== Gluconate permease (gnuT) in Pseudomonas aeruginosa ==

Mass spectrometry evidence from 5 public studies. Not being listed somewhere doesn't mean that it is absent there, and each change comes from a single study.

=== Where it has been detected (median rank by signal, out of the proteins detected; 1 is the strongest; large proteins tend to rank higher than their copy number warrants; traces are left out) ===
- cultured cells [rank 1500 of 3200 (4 studies, 410 to 3000)]

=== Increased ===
- carbenicillin (4 h) vs untreated 4 h control — Pseudomonas aeruginosa clinical isolate LESB58 grown in cation-adjusted Mueller-Hinton broth — 2.6× (n=4)
- 24 h carbon starvation (after nitrogen starvation) vs 48 h nitrogen starvation — Pseudomonas aeruginosa UCBPP-PA14 cells in MOPS minimal medium — 2.2× (n=4)

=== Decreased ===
- nutrient-replete growth vs 48 h nitrogen starvation — Pseudomonas aeruginosa UCBPP-PA14 cells in MOPS minimal medium — 3.4× (n=4)